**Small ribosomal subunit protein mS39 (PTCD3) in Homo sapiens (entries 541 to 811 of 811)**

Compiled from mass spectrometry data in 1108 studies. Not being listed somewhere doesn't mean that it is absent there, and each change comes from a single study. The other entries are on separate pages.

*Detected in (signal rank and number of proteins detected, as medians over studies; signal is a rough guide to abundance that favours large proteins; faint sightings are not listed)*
coronary artery smooth muscle cells	#2100 of 4000 (1 study)
differentiated neurons	#1900 of 3200 (1 study)
451Lu cells	#2100 of 4000 (1 study)
BJ-5ta cells	#2700 of 6400 (1 study)
CCRF-CEM cells	#2000 of 3600 (1 study)
sensorimotor cortex	#1900 of 3200 (1 study)
esophagus	#2600 of 5800 (3 studies, 110 to 3000)
NIH:OVCAR-3 cells	#2400 of 4900 (1 study)
SUIT-2 cells	#1700 of 2500 (1 study)
H9 embryonic stem cells	#2300 of 4600 (1 study)
KMS-34 cells	#2300 of 4700 (1 study)
pluripotent stem cell-derived neurons	#2200 of 4100 (1 study)
skin fibroblasts	#2200 of 4300 (8 studies, middle half 2100 to 2500)
SCC61 cells	#2000 of 3300 (1 study)
H4 neuroglioma cells	#2000 of 3500 (1 study)
KGN cells	#2400 of 4600 (2 studies, 1900 to 2800)
cerebral organoids	#2700 of 6100 (7 studies, 1900 to 4000)
hepatocyte spheroids	#2000 of 3200 (3 studies, 1600 to 2100)
gingival fibroblasts (Homo sapiens with Human alphaherpesvirus 1)	#2500 of 5200 (1 study)
WPMY-1 cells	#1900 of 3100 (1 study)
CaOV3 cells	#2500 of 5000 (1 study)
bone marrow stromal stem cells	#2100 of 3700 (1 study)
MOLT-16 cells	#2000 of 3400 (1 study)
intrahepatic cholangiocarcinoma cell lines	#1800 of 2700 (1 study)
BeWo b30 cells	#2200 of 4000 (1 study)
BT40 cells	#2400 of 4600 (1 study)
MKL-1 cells (Homo sapiens with Merkel cell polyomavirus)	#2200 of 3900 (1 study)
blood outgrowth endothelial cells	#3200 of 8300 (1 study)
keratinocytes	#2300 of 4100 (6 studies, 1600 to 2700)
CD34+ hematopoietic stem/progenitor cells	#3000 of 7000 (1 study)
middle temporal gyrus	#2000 of 3200 (1 study)
lung	#3100 of 7300 (4 studies, 2400 to 4400)
HSB-2 cells	#2100 of 3300 (1 study)
kidney tubules	#2500 of 5000 (1 study)
naive T cells	#2600 of 5400 (1 study)
SQ20B cells	#2000 of 3200 (1 study)
HPB-ALL cells	#2000 of 3200 (1 study)
double-positive cells	#2700 of 5800 (1 study)
umbilical vein endothelial cells	#2800 of 5900 (3 studies, 1500 to 3200)
ileum	#2100 of 3500 (1 study)
H1944 cells	#1900 of 2700 (1 study)
neurons	#2700 of 5800 (1 study)
iPSC-derived midbrain progenitor cells	#3000 of 6700 (1 study)
ChiPS4 cells	#2300 of 3900 (1 study)
memory T cells	#2700 of 5500 (1 study)
CD4+CCR6+ T cells	#2600 of 5000 (1 study)
H226 cells	#2000 of 3100 (1 study)
HUVEC-CS cells	#2800 of 5900 (1 study)
monocytes	#2000 of 3100 (2 studies, 1900 to 2200)
coronary artery endothelial cells	#2500 of 4800 (1 study)
neuroblastoma cells	#2300 of 3800 (1 study)
midbrain organoids	#2900 of 6300 (1 study)
OPM-2 cells	#3300 of 8100 (1 study)
tonsil	#2600 of 5000 (1 study)
MCF7-TR cells	#2100 of 3100 (1 study)
low-grade serous ovarian cancer cells	#2100 of 3400 (1 study)
LM2 cells	#3200 of 7400 (1 study)
P12-ICHIKAWA cells	#2200 of 3300 (1 study)
iPSC-derived retinal pigment epithelium	#3300 of 7600 (1 study)
aortic smooth muscle cells	#2700 of 5300 (1 study)
Flp-In 293 cells	#3300 of 7700 (1 study)
colorectal adenoma	#2700 of 5200 (2 studies, 2600 to 2800)
OMM2.5 cells	#2200 of 3400 (1 study)
thoracic aorta	#3100 of 6800 (1 study)
honeycomb cyst airway	#2300 of 3500 (1 study)
brown adipocytes	#2100 of 3100 (1 study)
lung adenocarcinoma cells	#3200 of 7100 (2 studies, 1200 to 5300)
bronchoalveolar lavage fluid	#2600 of 4600 (1 study)
primary hepatocytes	#2800 of 5400 (2 studies, 2700 to 2900)
synovial membrane	#3200 of 7000 (1 study)
craniopharyngioma	#2300 of 3600 (1 study)
Caki-1 cells	#2200 of 3400 (1 study)
KARPAS-45 cells	#2200 of 3400 (1 study)
Caki-2 cells	#2200 of 3300 (1 study)
pelvis	#2900 of 5400 (1 study)
LPS141 cells	#3200 of 6600 (1 study)
monocyte-derived macrophages	#3000 of 5800 (5 studies, 2100 to 3700)
iPSC-derived midbrain dopaminergic neurons	#3200 of 6800 (2 studies, 3100 to 3400)
LOUCY cells	#2400 of 3600 (1 study)
pancreatic stellate cells	#2600 of 4200 (1 study)
RPTEC/TERT1 cells	#2500 of 4000 (1 study)
B cells	#2800 of 4900 (2 studies, 1900 to 3700)
SK-N-BE(2)-C cells	#2800 of 4700 (1 study)
peripheral blood mononuclear cells	#3100 of 6100 (4 studies, 2300 to 3700)
pancreatic tumor	#3700 of 8200 (2 studies, 2600 to 4800)
frontal cortex	#3000 of 5500 (2 studies, 2900 to 3100)
pancreatic cancer cell lines	#2400 of 3500 (1 study)
ACHN cells	#2400 of 3400 (1 study)
SCaBER cells	#3000 of 5400 (1 study)
breast	#3300 of 6600 (2 studies, 2700 to 3900)
lung tumor	#3100 of 5700 (4 studies, 2000 to 3500)
liver	#2900 of 4900 (15 studies, middle half 2000 to 3100)
melanoma	#3600 of 7400 (2 studies, 2400 to 4700)
jejunal mucosa	#3300 of 6400 (1 study)
hippocampal graft (Homo sapiens with Mus musculus)	#3700 of 7600 (1 study)
anterior lens capsule	#3100 of 5500 (1 study)
intracellular in epithelial cells (Pseudomonas aeruginosa with Homo sapiens)	#2800 of 4200 (1 study)
blastocyst	#3200 of 5800 (1 study)
cardiac fibroblasts	#2700 of 3900 (1 study)
subcutaneous adipose tissue	#2700 of 3900 (1 study)
peripheral blood leukocytes	#2800 of 4100 (1 study)
skin	#3100 of 5000 (2 studies, 3000 to 3100)
articular chondrocytes	#3700 of 7200 (1 study)
RCC4 cells	#3500 of 6300 (1 study)
cerebral cortex	#3500 of 6200 (2 studies, 3400 to 3600)
telencephalic organoids	#3400 of 5900 (1 study)
mammary epithelial and breast cancer cell lines	#2900 of 4300 (1 study)
testis	#3400 of 5700 (1 study)
mesangial cells	#3900 of 6800 (1 study)
vertebra	#3900 of 5700 (1 study)
MD55A3 cells	#4600 of 7700 (1 study)

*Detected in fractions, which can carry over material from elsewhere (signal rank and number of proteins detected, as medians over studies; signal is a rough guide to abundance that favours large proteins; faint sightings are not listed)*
HEK293T cells, mitoribosomes	#8 of 580 (1 study)
HEK293 cells, polysome fractions 9-10	#210 of 2900 (1 study)
K562 cells, mitochondria	#240 of 3100 (1 study)
SH-SY5Y cells, mitochondria	#240 of 3000 (1 study)
HEK293T cells, mitochondria	#290 of 2800 (3 studies, 260 to 310)
Huh7 cells, cytoplasm	#460 of 5700 (1 study)
U2OS cells, mitochondria	#300 of 2100 (1 study)
HEK293 cells, mitochondria	#370 of 3100 (6 studies, 240 to 1300)
HepG2 cells, mitochondria	#280 of 1700 (1 study)
MOLM-13 cells, mitochondria	#340 of 2100 (1 study)
K562 cells, lysosomal insoluble fraction	#460 of 3600 (1 study)
K562 cells, mitochondria soluble fraction	#370 of 2200 (1 study)
pancreatic cancer cell lines, nucleus	#440 of 2800 (1 study)
KU812 cells, RNA-binding proteome	#310 of 1400 (1 study)
HAP1 cells, mitochondria	#440 of 2700 (1 study)
U2OS cells, mitochondria-enriched membranes	#550 of 3900 (1 study)
glioblastoma cells, mitochondria-associated membranes	#770 of 7500 (1 study)
PC-3 cells, membranes	#650 of 4600 (1 study)
HCT116 cells, nucleus	#620 of 4100 (2 studies, 280 to 950)
metastatic melanoma tissue, extracellular vesicles	#760 of 6000 (1 study)
U2OS cells, mitochondrial membranes	#630 of 3600 (1 study)
fibroblasts, organelles	#860 of 6700 (1 study)
Jurkat cells, nucleus	#480 of 1900 (1 study)
HEK293 cells, polysome fractions 11-20	#530 of 2300 (1 study)
MCF7 cells, membrane and organelle fraction	#490 of 1800 (1 study)
fibroblasts, organelles (Homo sapiens with Murine respirovirus)	#940 of 6700 (1 study)
AMO-1 cells, cell surface	#590 of 2600 (1 study)
HCT116 cells, mitochondria	#530 of 1900 (2 studies, 280 to 790)
induced pluripotent stem cells, mitochondria-enriched membranes	#730 of 3300 (1 study)
IMR-90 cells, insoluble fraction	#1100 of 7300 (1 study)
HEK293F cells, microsomes	#780 of 3500 (1 study)
RPE1 cells, chromatin	#910 of 4600 (1 study)
MDA-MB-231 cells, mitochondria	#620 of 2100 (1 study)
iPSC-derived cortical neurons, insoluble fraction	#790 of 3200 (1 study)
kidney organoids, cellular fraction	#940 of 4100 (1 study)
RS4;11 cells, cell surface	#770 of 2600 (1 study)
K562 cells, lysosomes	#910 of 3700 (1 study)
LAPC-4 cells, extracellular vesicles	#1100 of 5600 (1 study)
HEK293 cells, soluble fraction	#1100 of 4300 (1 study)
fibroblasts, nucleus	#1300 of 6600 (1 study)
BLaER1 cells, chromatin	#1200 of 4800 (1 study)
fibroblasts, nucleus (Homo sapiens with Murine respirovirus)	#1500 of 6600 (1 study)
HEK293 cells, nucleoplasm	#1200 of 4000 (1 study)

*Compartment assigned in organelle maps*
mitochondrion	U2OS cells, Flp-In 293 cells, MRC-5 cells, fibroblasts, HFFF2 cells, liver, HEK293 cells, SGBS adipocytes, THP-1 cells, iNeurons, iPSC-CMs, CFBE41o- cells, A549 cells

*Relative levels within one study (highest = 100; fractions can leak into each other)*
biliary tract cancer cell lines 100, thyroid cancer cells 77, upper aerodigestive tract cancer cell lines 77, pleura cancer cell lines 74, down to autonomic ganglia cancer cell lines 45
HL-60 cells 100, PLB-985 cells 65, SIG-M5 cells 62, KG-1 cells 53, down to Mono-Mac-6 cells 24
KYSE-270 cells 100, SU.86.86 cells 84, TT cells 50, COR-L24 cells 31
fractions of trophectoderm stem cells: nanovesicles 100, whole 35
HEK293T cells 100, HCT116 cells 99, U2OS cells 69, RPE1 cells 56
HepG2 cells 100, HuH-1 cells 69, HuH-6 cells 68, PLC/PRF/5 cells 68, down to Hep3B cells 24
K562 cells 100, NCI-H2030 cells 80, MCF7 cells 80, BLM cells 79, down to LPS141 cells 46
SW1990 cells 100, AsPC-1 cells 73, MIA PaCa-2 cells 68, PANC-1 cells 36, down to Panc 10.05 cells 25
HepG2 cells 100, HuH-1 cells 69, Huh-6 cells 68, PLC/PRF/5 cells 68, down to Hep3B cells 24
MCF10A cells 100, BT-549 cells 28, MDA-MB-231 cells 21
fractions of HEK293T cells: whole 100, SEC61b-positive ER membrane vesicles 47, microsomes 37
fractions of MDA-MB-231 cells: motile vesicles 100, blebbisomes 55, large extracellular vesicles 18, small extracellular vesicles 1

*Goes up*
EBV infection (4 days) vs uninfected [primary B cells isolated from human peripheral blood and cultured]: 1.6-fold (n=3)
EBV infection (7 days) vs uninfected [primary B cells isolated from human peripheral blood and cultured]: 1.5-fold (n=3)
EBV infection (14 days) vs uninfected [primary B cells isolated from human peripheral blood and cultured]: 1.5-fold (n=3)
EBV infection (28 days) vs uninfected [primary B cells isolated from human peripheral blood and cultured]: 1.5-fold (n=3)
adipogenic differentiation (14 days) vs undifferentiated [human bone marrow-derived mesenchymal stromal cells expanded in culture]: 2.5-fold (n=5)
60 days of differentiation vs undifferentiated stem cells [human neocortex-derived neuroepithelial stem cell cultures]: 1.5-fold (n=3)
90 days of differentiation vs undifferentiated stem cells [human neocortex-derived neuroepithelial stem cell cultures]: 1.5-fold (n=3)
120 days of differentiation vs undifferentiated stem cells [human neocortex-derived neuroepithelial stem cell cultures]: 1.5-fold (n=2)
rosiglitazone vs solvent control [adipocytes differentiated in culture from stromal vascular fraction cells of human subcutaneous adipose tissue]: 1.9-fold (n=7)
doxycycline-induced EWSR1-FLI1 knockdown vs untreated [human EW-7 Ewing sarcoma cells with doxycycline-inducible EWSR1-FLI1 shRNA]: 1.8-fold (n=3)
narciclasine (24 h) vs DMSO [human HMC3 microglial cells]: 1.6-fold (n=3)
Torin2 (24 h) vs DMSO [human HMC3 microglial cells]: 1.7-fold (n=3)
Torin vs untreated, in quintuple ER-phagy receptor knockout [day-12 induced neurons derived from human H9 embryonic stem cells]: 1.4-fold (n=3)
day 60 vs day 5 of maturation, wild type [human iPSC-derived cardiomyocytes]: 2.5-fold (n=3)
day 5 vs day 3 of doxycycline-induced NGN3 differentiation [human NGN3-inducible iPSC-derived neurons (NGN3m line) differentiated in culture]: 1.6-fold (n=3)
day 7 of differentiation vs day 0 iPSCs [human Ff-I01 iPSCs differentiated into hepatocyte-like cells in 2D culture]: 1.3-fold (n=3)
day 13 of differentiation vs day 0 iPSCs [human Ff-I01 iPSCs differentiated into hepatocyte-like cells in 2D culture]: 1.4-fold (n=3)
day 17 of differentiation vs day 0 iPSCs [human Ff-I01 iPSCs differentiated into hepatocyte-like cells in 2D culture]: 2.1-fold (n=2)
differentiation day 3 (72 h) vs proliferating myoblasts (day -1) [immortalized human KM155C25 skeletal muscle satellite cells]: 1.4-fold (n=3)
differentiation day 4 (96 h) vs proliferating myoblasts (day -1) [immortalized human KM155C25 skeletal muscle satellite cells]: 1.5-fold (n=3)
hepatocellular carcinoma tumor vs adjacent non-tumor tissue [liver tissue from patients with hepatocellular carcinoma]: 2.3-fold (n=124)
hepatocellular carcinoma tumor vs adjacent non-tumorous liver [immune cell-depleted cell pellets (tumor, hepatocyte and stromal cells) from liver tissue of patients with hepatocellular carcinoma]: 2.2-fold (n=29)
E14 (1 µM, 18 h) vs DMSO [human MM.1S multiple myeloma cells]: 2-fold (n=4)
PRLX-93936 (500 nM, 10 h) vs DMSO [human PANC-1 pancreatic cancer cells]: 1.5-fold (n=3)
500 nM brequinar (7 days) vs DMSO [human PaTu-8902 pancreatic cancer cells]: 1.4-fold (n=3)
differentiation for 10 days vs undifferentiated, wild type [human SH-SY5Y neuroblastoma cells]: 1.6-fold (n=3)
oxaliplatin vs untreated, both with OGT knockdown [human SW620 colorectal cancer cells]: 2-fold (n=3)
MVA infection (12 h) vs mock-infected (12 h) [PMA-differentiated human THP-1 macrophages]: 1.3-fold (n=2)
MVA infection with cytosine arabinoside (12 h) vs mock-infected (12 h) [PMA-differentiated human THP-1 macrophages]: 1.3-fold (n=2)

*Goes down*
LPS (24 h) vs untreated [differentiated polarized monolayers of human ARPE-19 cells]: 1.6-fold (n=3)
osteogenic induction for 14 days vs growth medium (day 0), mock control cells [human ASC/TERT1 adipose-derived mesenchymal stem cells carrying an empty vector]: 1.5-fold (n=3)
BT-549 triple-negative breast cancer cells vs non-tumorigenic MCF-10A cells [human BT-549 breast cancer cells vs human MCF-10A breast epithelial cells]: 3.5-fold (n=9)
IMT1 (24 h) vs untreated [cultured human cancer cells]: 1.6-fold (n=5)
IMT1 (48 h) vs untreated [cultured human cancer cells]: 2.4-fold (n=5)
IMT1 (96 h) vs untreated [cultured human cancer cells]: 3.6-fold (n=5)
day 25 vs day 0 of differentiation [human cerebral organoids derived from stem cells]: 1.4-fold (n=4)
day 43 vs day 0 of differentiation [human cerebral organoids derived from stem cells]: 1.4-fold (n=4)
day 70 vs day 0 of differentiation [human cerebral organoids derived from stem cells]: 1.6-fold (n=4)
day 120 vs day 0 of differentiation [human cerebral organoids derived from stem cells]: 1.7-fold (n=4)
40 µM berberine vs DMSO control [human DLD-1 colon cancer cells]: 2.3-fold (n=3, technical repeats)
Barrett's esophagus vs normal esophagus [esophageal biopsies from humans]: 24-fold (n=5)
neoplastic parenchyma vs histologically healthy acinar parenchyma [microdissected parenchymal regions of pancreas from pancreatic ductal adenocarcinoma patients]: 5.7-fold (n=9)
cerebral amyloid angiopathy vs non-demented controls (Braak 0-3) [frontal cortex tissue homogenates from human donors]: 2-fold (n=5)
20 µM berberine vs DMSO control [human HCT116 colon cancer cells]: 3.5-fold (n=3, technical repeats)
40 µM berberine vs DMSO control [human HCT116 colon cancer cells]: 2.1-fold (n=3, technical repeats)
CSC-enriched spheroids in serum-free 3D culture vs adherent parental cells in serum-containing medium [human HCT116 colorectal cancer cells]: 2.7-fold (n=3)
MRPS27 knockout vs wild type [human HEK293 cells]: 2.1-fold (n=4)
MRPS31 knockout vs wild type [human HEK293 cells]: quantified only in wild-type (n=4)
MFN2 knockout vs wild type [human HEK293 cells]: 1.6-fold (n=5)
COX6B1 knockout vs wild type [human HEK293 cells]: 2-fold (n=3)
ATP5F1B knockout vs wild type [human HEK293 cells]: 1.7-fold (n=3)
doxycycline-induced SPG7 E409Q vs uninduced (DMSO) [human HEK cells with inducible His-tagged SPG7]: 1.7-fold (n=5)
chronic heat stress 39 °C for 4 days vs 37 °C, Hsp90α knockout [human HEK293T cells]: 1.8-fold (n=3)
chronic heat stress 39 °C for 4 days vs 37 °C, Hsp90β knockout [human HEK293T cells]: 1.6-fold (n=3)
MLN4924 vs DMSO in complete medium [human HEK293T cells]: 1.8-fold (n=4)
MG132 vs DMSO in cysteine-free medium [human HEK293T cells]: 1.6-fold (n=4)
MLN4924 vs DMSO in cysteine-free medium [human HEK293T cells]: 1.5-fold (n=4)
50 µM mitragynine (24 h) vs DMSO vehicle [human HT-29 colorectal adenocarcinoma cells]: 1.6-fold (n=5)
ionizing radiation-induced senescence vs proliferating cells [human hTERT RPE-1 retinal pigment epithelial cells]: 1.5-fold (n=4)
day 7 vs day 0 of differentiation [human imBMEP-A immortalized bone marrow erythroid progenitor cells]: 5.7-fold (n=8)
hydrogen peroxide (2 h, lysed 24 h later) vs untreated [proliferative early-passage human IMR90 lung fibroblasts]: 1.7-fold (n=3)
day 1 vs day 0 of neuronal differentiation [H9 human embryonic stem cells differentiating into induced neurons by NGN2 induction]: 1.3-fold (n=2)
day 4 vs day 0 of neuronal differentiation [H9 human embryonic stem cells differentiating into induced neurons by NGN2 induction]: 1.3-fold (n=2)
day 6 vs day 0 of neuronal differentiation [H9 human embryonic stem cells differentiating into induced neurons by NGN2 induction]: 1.4-fold (n=2)
day 8 vs day 0 of neuronal differentiation [H9 human embryonic stem cells differentiating into induced neurons by NGN2 induction]: 1.5-fold (n=2); this study has 2 more such comparisons
heat shock (3 h recovery) vs mock shock [NP-40-soluble proteins of human K562 cells]: 1.4-fold (n=3)
MYLIP knockdown vs non-targeting control [lysosomes isolated by Lyso-IP from human K562 CRISPRi cells (total lysosomal extract)]: 1.4-fold (n=3)
GC7 vs untreated [human LNCaP prostate cancer cells]: 4.6-fold (n=3)
day 15 of differentiation vs day 0, wild type [human LUHMES cells differentiated towards neurons in culture]: 1.9-fold (n=3)
CL1-5 cell line vs CL1-0 cell line [membrane proteins from human lung adenocarcinoma cell lines]: 1.8-fold (n=3)
fixed for 24 h (0.3) vs fresh [single human MDA cells]: 1.9-fold (n=19)
TR-57 (150 nM, 48 h) vs DMSO vehicle [human MDA-MB-231 triple-negative breast cancer cells]: 5.2-fold (n=11)
MDA-MB-231 triple-negative breast cancer cells vs non-tumorigenic MCF-10A cells [human MDA-MB-231 breast cancer cells vs human MCF-10A breast epithelial cells]: 4.8-fold (n=9)
day 21 neural stem cells vs day 0 iPSCs [3D neural stem cell spheroids derived from human SBAD2 iPSCs by neural induction vs human SBAD2 induced pluripotent stem cells]: 1.7-fold (n=5)
BCL2 inhibitor (72 h) vs DMSO [human high-grade serous ovarian cancer cells]: 1.7-fold (n=3)
compound T (48 h) vs DMSO [human PC3 cells]: 1.5-fold (n=3)
day 3 vs day 0 of neuronal induction, 2D culture [human ReNcell neural stem cells differentiated into neurons]: 1.4-fold (n=2)
day 8 vs day 0 of neuronal induction, 2D culture [human ReNcell neural stem cells differentiated into neurons]: 1.7-fold (n=2)
day 18 vs day 0 of neuronal induction, 2D culture [human ReNcell neural stem cells differentiated into neurons]: 1.6-fold (n=2)
day 18 vs day 0 of neuronal induction, 3D culture [human ReNcell neural stem cells differentiated into neurons]: 1.3-fold (n=2)
palbociclib alone (enlarged) vs palbociclib plus Torin1 for 6 days [human RPE1 cells arrested in G1 with palbociclib]: 1.4-fold (n=3)
10 µM TBBPA vs DMSO (8 days) [in vitro differentiated human SGBS adipocytes]: 1.7-fold (n=4)
retinoic acid in 10% FBS for 6 days vs undifferentiated [human SH-SY5Y neuroblastoma cells]: 1.6-fold (n=3)
retinoic acid then retinoic acid plus TPA in 10% FBS for 6 days vs undifferentiated [human SH-SY5Y neuroblastoma cells]: 1.6-fold (n=3)
reconditioning with whole blood vs decellularized [tissue-engineered human veins]: 1.8-fold (n=15)

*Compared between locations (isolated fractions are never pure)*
primary adipocytes vs stromal vascular fraction [Homo sapiens]: 1.6-fold higher (n=7)
immune-enriched vs tumor-enriched cellular neighborhood [archival FFPE triple-negative breast cancer tissue, laser-microdissected cellular neighborhoods]: 1.8-fold lower (n=4)
membrane/organelle fraction vs cytosol, resting cells [Homo sapiens CD4+ T cells]: 3.3-fold higher (n=3)
cultured fibroblasts vs cultured keratinocytes [Homo sapiens]: 2.6-fold lower (n=5)
fibroblasts vs embryonic stem cells [Homo sapiens]: 1.6-fold lower (n=3)
foreskin fibroblasts vs H9 embryonic stem cells [Homo sapiens]: 1.4-fold lower (n=3)
nuclear vs cytoplasmic fraction, mock-infected [Homo sapiens foreskin fibroblasts]: 1.8-fold lower (n=3)
nuclear fraction vs cytoplasmic fraction [Homo sapiens HEK293F cells]: 3.1-fold higher (n=4)
microsomes vs cell lysate [human HEK293T cells expressing cleavable epitope-tagged REEP5]: 1.5-fold lower (n=3)
microsomes vs cell lysate [human HEK293T cells expressing cleavable epitope-tagged SEC61b]: 2.5-fold lower (n=3)
HepG2 cells vs PH5CH hepatocytes [Homo sapiens]: 1.9-fold higher (n=3)
neurites vs somata, wild-type ZNF804A [Homo sapiens iPSC-derived cortical neurons]: 1.5-fold lower (n=5)
MoVes vs small EVs [extracellular vesicles from human MDA-MB-231 breast cancer cells]: 160-fold higher (n=3)
nucleus vs whole cell input [human neural stem cells]: 1.6-fold lower (n=4)
nucleus vs cytosol [human neural stem cells]: 1.6-fold lower (n=4)
ductal organoids vs exocrine tissue [Homo sapiens]: 2.7-fold higher (n=2)
PC3 vs 22RV1 cells, both vehicle controls in full medium [Homo sapiens]: 2.9-fold higher (n=2)
skull vs pelvis [Homo sapiens]: 1.5-fold lower (n=15)

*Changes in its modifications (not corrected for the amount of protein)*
S679 phosphorylation (Q96EY7): LB-100 (4 µM, 12 h) vs untreated [human SW-480 colorectal adenocarcinoma cells]: 2.1-fold lower (n=4)